Title: TGGT1_293580 prefoldin subunit protein in Toxoplasma gondii

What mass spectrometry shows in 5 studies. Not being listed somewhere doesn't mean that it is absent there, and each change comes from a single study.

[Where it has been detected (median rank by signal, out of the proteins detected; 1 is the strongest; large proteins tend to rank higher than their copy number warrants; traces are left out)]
tachyzoites: rank 780 of 4400 (3 studies, 660 to 1200)
cultured cells: rank 770 of 2600 (1 study)

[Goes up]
cultured human cells; Toxoplasma gondii infection vs uninfected: quantified only in infected (n=6)